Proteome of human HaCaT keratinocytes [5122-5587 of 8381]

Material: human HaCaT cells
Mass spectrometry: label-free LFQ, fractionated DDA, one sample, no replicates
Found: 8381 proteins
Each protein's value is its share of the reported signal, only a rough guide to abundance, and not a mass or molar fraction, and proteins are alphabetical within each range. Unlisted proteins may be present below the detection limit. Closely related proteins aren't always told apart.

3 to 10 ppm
Gene name	Accession	Name
AASS	Q9UDR5	Alpha-aminoadipic semialdehyde synthase, mitochondrial
ABL2	P42684	Tyrosine-protein kinase ABL2
ACADS	P16219	Short-chain specific acyl-CoA dehydrogenase, mitochondrial
ACOX3	O15254	Peroxisomal acyl-coenzyme A oxidase 3
AFF4	Q9UHB7	AF4/FMR2 family member 4
AGPAT3	Q9NRZ7	1-acyl-sn-glycerol-3-phosphate acyltransferase gamma
AIF1L	Q9BQI0	Allograft inflammatory factor 1-like
ALDH7A1	P49419	Alpha-aminoadipic semialdehyde dehydrogenase
ALG3	Q92685	Dol-P-Man:Man(5)GlcNAc(2)-PP-Dol alpha-1,3-mannosyltransferase
ALG8	Q9BVK2	Dolichyl pyrophosphate Glc1Man9GlcNAc2 alpha-1,3-glucosyltransferase
ALKBH8	Q96BT7	tRNA (carboxymethyluridine(34)-5-O)-methyltransferase ALKBH8
ALMS1	Q8TCU4	Centrosome-associated protein ALMS1
AMBRA1	Q9C0C7	Activating molecule in BECN1-regulated autophagy protein 1
AMOTL1	Q8IY63	Angiomotin-like protein 1
ANAPC4	Q9UJX5	Anaphase-promoting complex subunit 4
ANKRD13A	Q8IZ07	Ankyrin repeat domain-containing protein 13A
ANKRD2	Q9GZV1	Ankyrin repeat domain-containing protein 2
ANKRD54	Q6NXT1	Ankyrin repeat domain-containing protein 54
AP1S2	P56377	AP-1 complex subunit sigma-2
AP3S2	P59780	AP-3 complex subunit sigma-2
APC	P25054	Adenomatous polyposis coli protein
ARAP3	Q8WWN8	Arf-GAP with Rho-GAP domain, ANK repeat and PH domain-containing protein 3
ARHGAP8	P85298	Rho GTPase-activating protein 8
ARHGEF28	Q8N1W1	Rho guanine nucleotide exchange factor 28
ARID4A	P29374	AT-rich interactive domain-containing protein 4A
ARL8A	Q96BM9	ADP-ribosylation factor-like protein 8A
ARMC9	Q7Z3E5	LisH domain-containing protein ARMC9
ARNT	P27540	Aryl hydrocarbon receptor nuclear translocator
ARRDC1	Q8N5I2	Arrestin domain-containing protein 1
ASB6	Q9NWX5	Ankyrin repeat and SOCS box protein 6
ATAD5	Q96QE3	ATPase family AAA domain-containing protein 5
ATG101	Q9BSB4	Autophagy-related protein 101
ATP11B	Q9Y2G3	Phospholipid-transporting ATPase IF
ATP6V1B1	P15313	V-type proton ATPase subunit B, kidney isoform
ATPAF2	Q8N5M1	ATP synthase mitochondrial F1 complex assembly factor 2
AVL9	Q8NBF6	Late secretory pathway protein AVL9 homolog
B4DN17	B4DN17	Methenyltetrahydrofolate synthase domain-containing protein
B4E3Q9	B4E3Q9	Vinculin
BARD1	Q99728	BRCA1-associated RING domain protein 1
BCL2L12	Q9HB09	Bcl-2-like protein 12
BCL7B	Q9BQE9	B-cell CLL/lymphoma 7 protein family member B
BECN1	Q14457	Beclin-1
BICD1	Q96G01	Protein bicaudal D homolog 1
BIN1	O00499	Myc box-dependent-interacting protein 1
BIN3	Q9NQY0	Bridging integrator 3
BIRC2	Q13490	Baculoviral IAP repeat-containing protein 2
BIRC5	O15392	Baculoviral IAP repeat-containing protein 5
BPGM	P07738	Bisphosphoglycerate mutase
BRCA2	A0A386IN23	Truncated breast and ovarian cancer susceptibility protein 2
BRD1	Q86X06	BRD1 protein
BRMS1	Q9HCU9	Breast cancer metastasis-suppressor 1
BSCL2	Q96G97	Seipin
BSDC1	Q9NW68	BSD domain-containing protein 1
C12orf57	Q99622	Protein C10
C14orf119	Q9NWQ9	Uncharacterized protein C14orf119
C1orf50	Q9BV19	Uncharacterized protein C1orf50
CACUL1	Q86Y37	CDK2-associated and cullin domain-containing protein 1
CAMKK1	Q8N5S9	Calcium/calmodulin-dependent protein kinase kinase 1
CCDC14	Q49A88	Coiled-coil domain-containing protein 14
CCDC59	Q9P031	Thyroid transcription factor 1-associated protein 26
CCDC8	Q9H0W5	Coiled-coil domain-containing protein 8
CCDC90B	Q9GZT6	Coiled-coil domain-containing protein 90B, mitochondrial
CCDC91	Q7Z6B0	Coiled-coil domain-containing protein 91
CCDC97	Q96F63	Coiled-coil domain-containing protein 97
CDK17	Q00537	Cyclin-dependent kinase 17
CDK2AP1	O14519	Cyclin-dependent kinase 2-associated protein 1
CDR2L	Q86X02	Cerebellar degeneration-related protein 2-like
CEACAM6	P40199	Cell adhesion molecule CEACAM6
CEP152	O94986	Centrosomal protein of 152 kDa
CEP290	O15078	Centrosomal protein of 290 kDa
CHEK2	O96017	Serine/threonine-protein kinase Chk2
CHKA	P35790	Choline kinase alpha
CHM	P24386	Rab proteins geranylgeranyltransferase component A 1
CIB1	Q99828	Calcium and integrin-binding protein 1
CLASRP	Q8N2M8	CLK4-associating serine/arginine rich protein
CLK3	P49761	Dual specificity protein kinase CLK3
CLN5	O75503	Bis(monoacylglycero)phosphate synthase CLN5
CLU	P10909	Clusterin
CNOT8	Q9UFF9	CCR4-NOT transcription complex subunit 8
COBL	O75128	Protein cordon-bleu
COMMD2	Q86X83	COMM domain-containing protein 2
COPRS	Q9NQ92	Coordinator of PRMT5 and differentiation stimulator
COQ7	Q99807	NADPH-dependent 3-demethoxyubiquinone 3-hydroxylase, mitochondrial
COQ8A	Q8NI60	Atypical kinase COQ8A, mitochondrial
COX11	Q9Y6N1	Cytochrome c oxidase assembly protein COX11, mitochondrial
CREB1	P16220	Cyclic AMP-responsive element-binding protein 1
CTSL	P07711	Procathepsin L
CTU1	Q7Z7A3	Cytoplasmic tRNA 2-thiolation protein 1
CTU2	Q2VPK5	Cytoplasmic tRNA 2-thiolation protein 2
CUEDC2	Q9H467	CUE domain-containing protein 2
CUL7	Q14999	Cullin-7
CYB5R4	Q7L1T6	Cytochrome b5 reductase 4
CYP20A1	Q6UW02	Cytochrome P450 20A1
DCAF6	Q58WW2	DDB1- and CUL4-associated factor 6
DDHD2	O94830	Triacylglycerol hydrolase DDHD2
DDR2	Q16832	Discoidin domain-containing receptor 2
DDX11L8	A8MPP1	Putative ATP-dependent DNA helicase DDX11-like protein 8
DDX59	Q5T1V6	Probable ATP-dependent RNA helicase DDX59
DECR2	Q9NUI1	Peroxisomal 2,4-dienoyl-CoA reductase [(3E)-enoyl-CoA-producing]
DGKZ	Q13574	Diacylglycerol kinase zeta
DGLUCY	Q7Z3D6	D-glutamate cyclase, mitochondrial
DHX34	Q14147	Probable ATP-dependent RNA helicase DHX34
DHX40	Q8IX18	Probable ATP-dependent RNA helicase DHX40
DIP2A	Q14689	Disco-interacting protein 2 homolog A
DMAC2L	Q99766	ATP synthase subunit s, mitochondrial
DMTF1	Q9Y222	Cyclin-D-binding Myb-like transcription factor 1
DMXL1	Q9Y485	DmX-like protein 1
DNAAF4	Q8WXU2	Dynein axonemal assembly factor 4
DNAJC16	Q9Y2G8	DnaJ homolog subfamily C member 16
DNLZ	Q5SXM8	DNL-type zinc finger protein
DPH1	Q9BZG8	2-(3-amino-3-carboxypropyl)histidine synthase subunit 1
DROSHA	Q9NRR4	Ribonuclease 3
DSE	Q9UL01	Dermatan-sulfate epimerase
DUSP11	O75319	RNA/RNP complex-1-interacting phosphatase
DYNLT1	P63172	Dynein light chain Tctex-type 1
EAPP	Q56P03	E2F-associated phosphoprotein
ECHDC3	Q96DC8	Enoyl-CoA hydratase domain-containing protein 3, mitochondrial
EFR3A	Q14156	Protein EFR3 homolog A
ELP5	Q8TE02	Elongator complex protein 5
ENTR1	Q96C92	Endosome-associated-trafficking regulator 1
EPB41L5	Q9HCM4	Band 4.1-like protein 5
EPHB2	P29323	Ephrin type-B receptor 2
EPHB4	P54760	Ephrin type-B receptor 4
EPM2AIP1	Q7L775	EPM2A-interacting protein 1
EPN2	I3L2B2	Epsin 2
ERBB2	P04626	Receptor tyrosine-protein kinase erbB-2
ERICH1	Q86X53	Glutamate-rich protein 1
ERLEC1	Q96DZ1	Endoplasmic reticulum lectin 1
ESCO2	Q56NI9	N-acetyltransferase ESCO2
ESPN	B1AK53	Espin
ESRRA	P11474	Steroid hormone receptor ERR1
EXOC3L4	Q17RC7	Exocyst complex component 3-like protein 4
EXOC6	Q8TAG9	Exocyst complex component 6
EYA3	Q99504	Protein phosphatase EYA3
FADS3	Q9Y5Q0	Fatty acid desaturase 3
FAM107B	Q9H098	Protein FAM107B
FAM111A	Q96PZ2	Serine protease FAM111A
FAM118B	Q9BPY3	Protein FAM118B
FAM83F	Q8NEG4	Protein FAM83F
FAM98C	Q17RN3	Protein FAM98C
FASTKD1	Q53R41	FAST kinase domain-containing protein 1, mitochondrial
FBXL6	Q8N531	F-box/LRR-repeat protein 6
FBXO11	Q86XK2	F-box only protein 11
FBXO38	Q6PIJ6	F-box only protein 38
FBXO7	Q9Y3I1	F-box only protein 7
FEM1B	Q9UK73	Protein fem-1 homolog B
FGFBP1	Q14512	Fibroblast growth factor-binding protein 1
FKBP14	Q9NWM8	Peptidyl-prolyl cis-trans isomerase FKBP14
FLVCR1	Q9Y5Y0	Choline/ethanolamine transporter FLVCR1
FLYWCH1	Q4VC44	FLYWCH-type zinc finger-containing protein 1
FN1	B7ZLE5	Fibronectin
FOSL2	P15408	Fos-related antigen 2
FOXK2	Q01167	Forkhead box protein K2
FRA10AC1	Q70Z53	Protein FRA10AC1
FRK	P42685	Tyrosine-protein kinase FRK
GALNT12	Q8IXK2	Polypeptide N-acetylgalactosaminyltransferase 12
GALT	P07902	Galactose-1-phosphate uridylyltransferase
GBP4	Q96PP9	Guanylate-binding protein 4
GDAP1	Q8TB36	Ganglioside-induced differentiation-associated protein 1
GEMIN7	Q9H840	Gem-associated protein 7
GGT1/GGT3P/GGT2P	P19440	Glutathione hydrolase 1 proenzyme
GLA	P06280	Alpha-galactosidase A
GMIP	Q9P107	GEM-interacting protein
GOSR2	O14653	Golgi SNAP receptor complex member 2
GPATCH11	Q8N954	G patch domain-containing protein 11
GPRC5C	Q9NQ84	G-protein coupled receptor family C group 5 member C
GRIP1	Q9Y3R0	Glutamate receptor-interacting protein 1
GTF2A1	P52655	Transcription initiation factor IIA subunit 1
GTSE1	Q9NYZ3	G2 and S phase-expressed protein 1
HABP4	Q5JVS0	Intracellular hyaluronan-binding protein 4
HAUS5	O94927	HAUS augmin-like complex subunit 5
HDGFL3	Q9Y3E1	Hepatoma-derived growth factor-related protein 3
HDHD2	Q9H0R4	Haloacid dehalogenase-like hydrolase domain-containing protein 2
HGFAC	Q04756	Hepatocyte growth factor activator serine protease
HNF4A	P41235	Hepatocyte nuclear factor 4-alpha
HOXC13	P31276	Homeobox protein Hox-C13
IFRD1	O00458	Interferon-related developmental regulator 1
IFRD2	Q12894	Interferon-related developmental regulator 2
ILRUN	Q9H6K1	Protein ILRUN
INO80	Q9ULG1	Chromatin-remodeling ATPase INO80
INPP5A	Q14642	Inositol polyphosphate-5-phosphatase A
INPP5F	Q9Y2H2	Phosphatidylinositide phosphatase SAC2
INTS2	Q9H0H0	Integrator complex subunit 2
ISCA1	Q9BUE6	Iron-sulfur cluster assembly 1 homolog, mitochondrial
JAG2	Q9Y219	Protein jagged-2
JUND	P17535	Transcription factor JunD
KAT2A	Q92830	Histone acetyltransferase KAT2A
KCTD1	Q719H9	BTB/POZ domain-containing protein KCTD1
KCTD3	Q9Y597	BTB/POZ domain-containing protein KCTD3
KDM5A	P29375	Lysine-specific demethylase 5A
KIF18B	Q86Y91	Kinesin-like protein KIF18B
KLK5	Q9Y337	Kallikrein-5
L3HYPDH	Q96EM0	Trans-3-hydroxy-L-proline dehydratase
L3MBTL3	Q96JM7	Lethal(3)malignant brain tumor-like protein 3
LAGE3	Q14657	EKC/KEOPS complex subunit LAGE3
LAMB2	P55268	Laminin subunit beta-2
LDAH	Q9H6V9	Lipid droplet-associated hydrolase
LIAT1	Q6ZQX7	Protein LIAT1
LIG4	P49917	DNA ligase 4
LPIN3	Q9BQK8	Phosphatidate phosphatase LPIN3
LRCH4	O75427	Leucine-rich repeat and calponin homology domain-containing protein 4
LRRC41	Q15345	Leucine-rich repeat-containing protein 41
LRRC7	Q96NW7	Leucine-rich repeat-containing protein 7
LRRC8C	Q8TDW0	Volume-regulated anion channel subunit LRRC8C
MAFK	O60675	Transcription factor MafK
MAGI1	Q96QZ7	Membrane-associated guanylate kinase, WW and PDZ domain-containing protein 1
MALSU1	Q96EH3	Mitochondrial assembly of ribosomal large subunit protein 1
MAP3K6	O95382	Mitogen-activated protein kinase kinase kinase 6
MAP4K3	Q8IVH8	Mitogen-activated protein kinase kinase kinase kinase 3
MAPK8	B5BUB8	Mitogen-activated protein kinase
MAPK9	P45984	Mitogen-activated protein kinase 9
MBD4	O95243	Methyl-CpG-binding domain protein 4
MCC	P23508	Colorectal mutant cancer protein
MCEE	Q96PE7	Methylmalonyl-CoA epimerase, mitochondrial
MCL1	Q07820	Induced myeloid leukemia cell differentiation protein Mcl-1
MCM8	Q9UJA3	DNA helicase MCM8
MCRIP2	Q9BUT9	MAPK regulated corepressor interacting protein 2
MCUB	Q9NWR8	Calcium uniporter regulatory subunit MCUb, mitochondrial
MEA1	A0A2R8Y7W8	Male-enhanced antigen 1
MED22	Q15528	Mediator of RNA polymerase II transcription subunit 22
MED6	O75586	Mediator of RNA polymerase II transcription subunit 6
MELK	Q14680	Maternal embryonic leucine zipper kinase
MEN1	O00255	Menin
MERTK	Q12866	Tyrosine-protein kinase Mer
MET	P08581	Hepatocyte growth factor receptor
METTL14	Q9HCE5	N(6)-adenosine-methyltransferase non-catalytic subunit METTL14
METTL15	A6NJ78	12S rRNA N(4)-cytidine methyltransferase METTL15
MIER1	Q8N108	Mesoderm induction early response protein 1
MINPP1	Q9UNW1	Multiple inositol polyphosphate phosphatase 1
MIS18A	Q9NYP9	Protein Mis18-alpha
MON1B	Q7L1V2	Vacuolar fusion protein MON1 homolog B
MPC2	O95563	Mitochondrial pyruvate carrier 2
MRPL10	Q7Z7H8	Large ribosomal subunit protein uL10m
MRPL21	Q7Z2W9	Large ribosomal subunit protein bL21m
MRPS18C	Q9Y3D5	Small ribosomal subunit protein bS18m
MRTFA	Q969V6	Myocardin-related transcription factor A
MT2A	P02795	Metallothionein-2
MTFR1	Q15390	Mitochondrial fission regulator 1
MTMR3	Q13615	Phosphatidylinositol-3,5-bisphosphate 3-phosphatase MTMR3
MYBL2	P10244	Myb-related protein B
MYO10	Q9HD67	Unconventional myosin-X
MZT1	Q08AG7	Mitotic-spindle organizing protein 1
NAGLU	P54802	Alpha-N-acetylglucosaminidase
NCBP2AS2	Q69YL0	Protein NCBP2AS2
NCKIPSD	Q9NZQ3	NCK-interacting protein with SH3 domain
NEPRO	Q6NW34	Nucleolus and neural progenitor protein
NET1	Q7Z628	Neuroepithelial cell-transforming gene 1 protein
NEURL4	Q96JN8	Neuralized-like protein 4
NFXL1	Q6ZNB6	NF-X1-type zinc finger protein NFXL1
NHEJ1	Q9H9Q4	Non-homologous end-joining factor 1
NKTR	P30414	NK-tumor recognition protein
NLRX1	Q86UT6	NLR family member X1
NOGOC	A6XGP7	Reticulon
NPAT	Q14207	Protein NPAT
NR2F2	P24468	COUP transcription factor 2
NRG1	Q02297	Pro-neuregulin-1, membrane-bound isoform
NSD1	Q96L73	Histone-lysine N-methyltransferase, H3 lysine-36 specific
NSMCE1	Q8WV22	Non-structural maintenance of chromosomes element 1 homolog
NUBPL	Q8TB37	Iron-sulfur cluster transfer protein NUBPL
NUDT18	Q6ZVK8	8-oxo-dGDP phosphatase NUDT18
NUDT8	Q8WV74	Mitochondrial coenzyme A diphosphatase NUDT8
NUMBL	Q9Y6R0	Numb-like protein
OBI1	Q5W0B1	ORC ubiquitin ligase 1
OCC1	Q8TAD7	Overexpressed in colon carcinoma 1 protein
OMA1	Q96E52	Metalloendopeptidase OMA1, mitochondrial
OPA3	Q9H6K4	Optic atrophy 3 protein
ORMDL3	Q8N138	ORM1-like protein 3
OXNAD1	Q96HP4	Oxidoreductase NAD-binding domain-containing protein 1
OXSM	Q9NWU1	3-oxoacyl-[acyl-carrier-protein] synthase, mitochondrial
PAK1	Q13153	Serine/threonine-protein kinase PAK 1
PALMD	Q9NP74	Palmdelphin
PAPOLG	Q9BWT3	Poly(A) polymerase gamma
PARP12	Q9H0J9	Protein mono-ADP-ribosyltransferase PARP12
PAXIP1	Q6ZW49	PAX-interacting protein 1
PBX2	P40425	Pre-B-cell leukemia transcription factor 2
PEDS1	A5PLL7	Plasmanylethanolamine desaturase 1
PEG10	Q86TG7	Retrotransposon-derived protein PEG10
PEX3	P56589	Peroxisomal biogenesis factor 3
PHC3	Q8NDX5	Polyhomeotic-like protein 3
PIAS1	O75925	E3 SUMO-protein ligase PIAS1
PIK3R1	P27986	Phosphatidylinositol 3-kinase regulatory subunit alpha
PLBD2	Q8NHP8	Putative phospholipase B-like 2
PLCL1	Q15111	Inactive phospholipase C-like protein 1
PLEKHF1	Q96S99	Pleckstrin homology domain-containing family F member 1
PLGRKT	Q9HBL7	Plasminogen receptor (KT)
PMF1	Q6P1K2	Polyamine-modulated factor 1
PNPLA2	Q96AD5	Patatin-like phospholipase domain-containing protein 2
POGK	Q9P215	Pogo transposable element with KRAB domain
POLG2	Q9UHN1	DNA polymerase subunit gamma-2
POLR3F	Q9H1D9	DNA-directed RNA polymerase III subunit RPC6
POP4	O95707	Ribonuclease P protein subunit p29
POU2F1	P14859	POU domain, class 2, transcription factor 1
PPIC	P45877	Peptidyl-prolyl cis-trans isomerase C
PPP2CB	P62714	Serine/threonine-protein phosphatase 2A catalytic subunit beta isoform
PPTC7	Q8NI37	Protein phosphatase PTC7 homolog
PRAF2	O60831	PRA1 family protein 2
PRKCD	Q05655	Protein kinase C delta type
PRR15	Q8IV56	Proline-rich protein 15
PRUNE1	Q86TP1	Exopolyphosphatase PRUNE1
PSMG3	Q9BT73	Proteasome assembly chaperone 3
PTDSS2	Q9BVG9	Phosphatidylserine synthase 2
PTEN	P60484	Phosphatidylinositol 3,4,5-trisphosphate 3-phosphatase and dual-specificity protein phosphatase PTEN
PTGR3	Q8N4Q0	Prostaglandin reductase 3
PTK6	Q13882	Protein-tyrosine kinase 6
PTPMT1	Q8WUK0	Phosphatidylglycerophosphatase and protein-tyrosine phosphatase 1
PTPN3	P26045	Tyrosine-protein phosphatase non-receptor type 3
PTPRA	P18433	Receptor-type tyrosine-protein phosphatase alpha
PVR	P15151	Poliovirus receptor
PYROXD1	Q8WU10	Pyridine nucleotide-disulfide oxidoreductase domain-containing protein 1
Q6ZNF7	Q6ZNF7	cDNA FLJ16146 fis, clone BRAMY2040159, highly similar to Homo sapiens MRIP-1 mRNA
QPCTL	Q9NXS2	Glutaminyl-peptide cyclotransferase-like protein
RAB12	A0A3B3ITT1	Ras-related protein Rab-12
RAB5A	P20339	Ras-related protein Rab-5A
RABL2B/RABL2A	Q9UNT1	Rab-like protein 2B
RABL3	Q5HYI8	Rab-like protein 3
RAD54B	Q9Y620	DNA repair and recombination protein RAD54B
RASSF7	Q02833	Ras association domain-containing protein 7
RBM45	Q8IUH3	RNA-binding protein 45
RECQL5	O94762	ATP-dependent DNA helicase Q5
RGPD3	A6NKT7	RanBP2-like and GRIP domain-containing protein 3
RGS3	P49796	Regulator of G-protein signaling 3
RHOD	O00212	Rho-related GTP-binding protein RhoD
RHPN2	Q8IUC4	Rhophilin-2
RIDA	P52758	2-iminobutanoate/2-iminopropanoate deaminase
RIGI	O95786	Antiviral innate immune response receptor RIG-I
RIMOC1	A6NDU8	RAB7A-interacting MON1-CCZ1 complex subunit 1
RIOK3	O14730	Serine/threonine-protein kinase RIO3
RMND1	Q9NWS8	Required for meiotic nuclear division protein 1 homolog
RNASEH1	O60930	Ribonuclease H1
RNF123	Q5XPI4	E3 ubiquitin-protein ligase RNF123
RNF149	Q8NC42	E3 ubiquitin-protein ligase RNF149
RNF25	Q96BH1	E3 ubiquitin-protein ligase RNF25
RP9	Q8TA86	Retinitis pigmentosa 9 protein
RPL39/RPL39P5	P62891	Large ribosomal subunit protein eL39
RPS6KB1	P23443	Ribosomal protein S6 kinase beta-1
RRN3	Q9NYV6	RNA polymerase I-specific transcription initiation factor RRN3
RTN4IP1	Q8WWV3	NAD(P)H oxidoreductase RTN4IP1, mitochondrial
SASS6	Q6UVJ0	Spindle assembly abnormal protein 6 homolog
SCFD2	Q8WU76	Sec1 family domain-containing protein 2
SDC4	P31431	Syndecan-4
SELENOS	Q9BQE4	Selenoprotein S
SHARPIN	Q9H0F6	Sharpin
SIGIRR	A0A291NLA3	Single Ig IL-1-related receptor
SIK3	M5FMX3	Serine/threonine-protein kinase SIK3
SIN3B	O75182	Paired amphipathic helix protein Sin3b
SIRT3	Q9NTG7	NAD-dependent protein deacetylase sirtuin-3, mitochondrial
SKP2	Q13309	S-phase kinase-associated protein 2
SLC25A19	Q9HC21	Mitochondrial thiamine pyrophosphate carrier
SLC25A46	Q96AG3	Mitochondrial outer membrane protein SLC25A46
SLC30A7	Q8NEW0	Zinc transporter 7
SLC35F2	Q8IXU6	Solute carrier family 35 member F2
SLC39A10	Q9ULF5	Zinc transporter ZIP10
SLC7A2	P52569	Cationic amino acid transporter 2
SLIT1	O75093	Slit homolog 1 protein
SMAP2	Q8WU79	Stromal membrane-associated protein 2
SMARCAD1	Q9H4L7	SWI/SNF-related matrix-associated actin-dependent regulator of chromatin subfamily A containing DEAD/H box 1
SMIM12	Q96EX1	Small integral membrane protein 12
SMYD2	Q9NRG4	N-lysine methyltransferase SMYD2
SNAP47	Q5SQN1	Synaptosomal-associated protein 47
SNAPC4	Q5SXM2	snRNA-activating protein complex subunit 4
SNIP1	Q8TAD8	Smad nuclear-interacting protein 1
SNX7	Q9UNH6	Sorting nexin-7
SOS1	Q07889	Son of sevenless homolog 1
SOX9	P48436	Transcription factor SOX-9
SPATA20	Q8TB22	Spermatogenesis-associated protein 20
SPDL1	Q96EA4	Protein Spindly
SPG11	Q96JI7	Spatacsin
SPG7	Q9UQ90	Mitochondrial inner membrane m-AAA protease component paraplegin
SPNS1	Q9H2V7	Protein spinster homolog 1
SRFBP1	Q8NEF9	Serum response factor-binding protein 1
ST7	Q9NRC1	Suppressor of tumorigenicity 7 protein
STARD7	Q9NQZ5	StAR-related lipid transfer protein 7, mitochondrial
STEEP1	Q9H5V9	STING ER exit protein
STK17A	Q9UEE5	Serine/threonine-protein kinase 17A
STON1	Q9Y6Q2	Stonin-1
STX10	O60499	Syntaxin-10
STX17	P56962	Syntaxin-17
SUDS3	Q9H7L9	Sin3 histone deacetylase corepressor complex component SDS3
SYF2	O95926	Pre-mRNA-splicing factor SYF2
SYNJ1	O43426	Synaptojanin-1
SYTL4	Q96C24	Synaptotagmin-like protein 4
TADA3	O75528	Transcriptional adapter 3
TAF2	Q6P1X5	Transcription initiation factor TFIID subunit 2
TAF5L	O75529	TAF5-like RNA polymerase II p300/CBP-associated factor-associated factor 65 kDa subunit 5L
TANGO6	Q9C0B7	Transport and Golgi organization protein 6 homolog
TARBP1	Q13395	tRNA (guanosine(18)-2'-O)-methyltransferase TARBP1
TBC1D24	Q9ULP9	TBC1 domain family member 24
TCF3	P15923	Transcription factor E2-alpha
TDP2	O95551	Tyrosyl-DNA phosphodiesterase 2
TDRD7	Q8NHU6	Tudor domain-containing protein 7
TEDC1	Q86SX3	Tubulin epsilon and delta complex protein 1
TEFM	Q96QE5	Transcription elongation factor, mitochondrial
TENT4B	Q8NDF8	Terminal nucleotidyltransferase 4B
TFAP2A	P05549	Transcription factor AP-2-alpha
TFDP1	Q14186	Transcription factor Dp-1
TFEB	P19484	Transcription factor EB
THTPA	Q9BU02	Thiamine-triphosphatase
TIMM17B	O60830	Mitochondrial import inner membrane translocase subunit Tim17-B
TMEM102	Q8N9M5	Transmembrane protein 102
TMEM106B	Q9NUM4	Transmembrane protein 106B
TMEM141	Q96I45	Transmembrane protein 141
TMEM160	Q9NX00	Transmembrane protein 160
TMEM161A	Q9NX61	Transmembrane protein 161A
TMEM167A	Q8TBQ9	Protein kish-A
TMEM179B	Q7Z7N9	Transmembrane protein 179B
TMEM192	Q8IY95	Transmembrane protein 192
TMEM259	Q4ZIN3	Membralin
TMLHE	Q9NVH6	Trimethyllysine dioxygenase, mitochondrial
TOM1	O60784	Target of Myb1 membrane trafficking protein
TPRKB	Q9Y3C4	EKC/KEOPS complex subunit TPRKB
TRAF4	Q9BUZ4	TNF receptor-associated factor 4
TRAF7	Q6Q0C0	E3 ubiquitin-protein ligase TRAF7
TRAPPC11	Q7Z392	Trafficking protein particle complex subunit 11
TRIM22	Q8IYM9	E3 ubiquitin-protein ligase TRIM22
TRIM65	Q6PJ69	E3 ubiquitin-protein ligase TRIM65
TRIT1	Q9H3H1	tRNA dimethylallyltransferase
TRMT61B	Q9BVS5	tRNA (adenine(58)-N(1))-methyltransferase, mitochondrial
TRMU	O75648	Mitochondrial tRNA-specific 2-thiouridylase 1
TRPM4	Q8TD43	Transient receptor potential cation channel subfamily M member 4
TRUB2	O95900	Pseudouridylate synthase TRUB2, mitochondrial
TSEN15	Q8WW01	tRNA-splicing endonuclease subunit Sen15
TSPAN6	O43657	Tetraspanin-6
TSR2	Q969E8	Pre-rRNA-processing protein TSR2 homolog
TTC13	Q8NBP0	Tetratricopeptide repeat protein 13
TTC17	Q96AE7	Tetratricopeptide repeat protein 17
TTC39C	Q8N584	Tetratricopeptide repeat protein 39C
TTI2	Q6NXR4	TELO2-interacting protein 2
UBE2B	P63146	Ubiquitin-conjugating enzyme E2 B
UBE3B	Q7Z3V4	Ubiquitin-protein ligase E3B
UBIAD1	Q9Y5Z9	UbiA prenyltransferase domain-containing protein 1
UCKL1	Q9NWZ5	Uridine-cytidine kinase-like 1
UNC5B	Q8IZJ1	Netrin receptor UNC5B
USF1	P22415	Upstream stimulatory factor 1
USP6NL	Q92738	USP6 N-terminal-like protein
VEZF1	Q14119	Vascular endothelial zinc finger 1
VMA21	Q3ZAQ7	Vacuolar ATPase assembly integral membrane protein VMA21
VMA22	Q96NT0	Vacuolar ATPase assembly protein VMA22
VPS37B	Q9H9H4	Vacuolar protein sorting-associated protein 37B
VPS37C	A5D8V6	Vacuolar protein sorting-associated protein 37C
VPS72	Q15906	Vacuolar protein sorting-associated protein 72 homolog
VSIR	Q9H7M9	V-type immunoglobulin domain-containing suppressor of T-cell activation
WASF1	Q92558	Actin-binding protein WASF1
WBP4	O75554	WW domain-binding protein 4
WDR37	Q9Y2I8	WD repeat-containing protein 37
WDR54	Q9H977	WD repeat-containing protein 54
WDR62	O43379	WD repeat-containing protein 62
WDR81	Q562E7	WD repeat-containing protein 81
YJU2	Q9BW85	Splicing factor YJU2
YPEL5	P62699	Protein yippee-like 5
YTHDF1	Q9BYJ9	YTH domain-containing family protein 1
ZBTB11	O95625	Zinc finger and BTB domain-containing protein 11
ZBTB21	Q9ULJ3	Zinc finger and BTB domain-containing protein 21
ZBTB7A	O95365	Zinc finger and BTB domain-containing protein 7A
ZMAT2	Q96NC0	Zinc finger matrin-type protein 2
ZMIZ1	Q9ULJ6	Zinc finger MIZ domain-containing protein 1
ZMIZ2	Q8NF64	Zinc finger MIZ domain-containing protein 2
ZMYND11	Q15326	Zinc finger MYND domain-containing protein 11
ZNF24	P17028	Zinc finger protein 24
ZNF316	A6NFI3	Zinc finger protein 316
ZNF362	Q5T0B9	Zinc finger protein 362
ZNF512	Q96ME7	Zinc finger protein 512
ZNF512B	Q96KM6	Zinc finger protein 512B
ZNF592	Q92610	Zinc finger protein 592
ZNF609	O15014	Zinc finger protein 609
ZNF770	Q6IQ21	Zinc finger protein 770
ZNF830	Q96NB3	Zinc finger protein 830